**TMEM70 (Transmembrane protein 70) in Chlorocebus sabaeus**

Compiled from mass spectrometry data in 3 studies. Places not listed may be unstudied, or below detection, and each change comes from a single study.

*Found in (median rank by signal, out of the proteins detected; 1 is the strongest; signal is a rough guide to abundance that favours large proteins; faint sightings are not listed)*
* Vero E6 cells (Chlorocebus sabaeus with Severe acute respiratory syndrome coronavirus 2): #2100 of 5300 (2 studies)
* Vero E6 cells: #2900 of 6100 (1 study)
* COS-7 cells: #3400 of 7900 (1 study)